== DUF4833 domain-containing protein (TCDM_05593) in Trypanosoma cruzi [V5BDR4] ==

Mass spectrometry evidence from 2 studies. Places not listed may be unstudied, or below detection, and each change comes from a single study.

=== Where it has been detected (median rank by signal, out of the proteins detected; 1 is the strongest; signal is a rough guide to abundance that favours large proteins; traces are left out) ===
• cultured cells (Trypanosoma cruzi with Rattus norvegicus)  no. 1600 of 3100 (1 study)
• cultured cells  no. 2100 of 3400 (2 studies, 1900 to 2200)

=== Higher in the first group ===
• metacyclic trypomastigotes vs epimastigotes [Trypanosoma cruzi Sylvio X10 metacyclic trypomastigotes purified from culture vs Trypanosoma cruzi Sylvio X10 epimastigotes from axenic culture]: 2.6× (n=4)
• cell-derived trypomastigotes vs epimastigotes [Trypanosoma cruzi Sylvio X10 cell culture-derived trypomastigotes from infected H9-C2 cardiomyocyte cultures vs Trypanosoma cruzi Sylvio X10 epimastigotes from axenic culture]: 2.1× (n=4)